**Chlamydomonas reinhardtii Uncharacterized protein (CHLRE_09g400550v5)**

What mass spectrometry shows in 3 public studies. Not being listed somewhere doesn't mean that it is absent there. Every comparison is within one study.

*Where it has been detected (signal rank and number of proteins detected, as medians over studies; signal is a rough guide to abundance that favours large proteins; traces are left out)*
cultured cells  rank 3800 of 9200 (2 studies, 3700 to 4000)

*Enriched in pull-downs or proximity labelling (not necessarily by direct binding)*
uL5c-HA pull-down vs untagged control, both after 15 min at 40 °C [anti-HA pull-downs of plastid ribosomes (uL5c-HA) from Chlamydomonas reinhardtii CC-1690 cells vs anti-HA pull-downs from Chlamydomonas reinhardtii CC-1690 cells without HA-tagged protein]: quantified only in L5-HA 15 min heat (n=3)
uL5c-HA pull-down vs untagged control, both after 180 min at 40 °C [anti-HA pull-downs of plastid ribosomes (uL5c-HA) from Chlamydomonas reinhardtii CC-1690 cells vs anti-HA pull-downs from Chlamydomonas reinhardtii CC-1690 cells without HA-tagged protein]: quantified only in L5-HA 180 min heat (n=3)